**Glycine max LOC100806786, 50S ribosomal protein L3**

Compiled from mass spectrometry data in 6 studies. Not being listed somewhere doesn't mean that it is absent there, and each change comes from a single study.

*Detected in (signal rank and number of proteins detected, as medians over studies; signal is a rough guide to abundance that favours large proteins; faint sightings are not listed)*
radicle — #48 of 3100 (1 study)
root — #87 of 5500 (1 study)
alternative protein food — #300 of 4300 (1 study)
leaf — #1900 of 4500 (2 studies, 180 to 3600)
seed — #2000 of 3500 (1 study)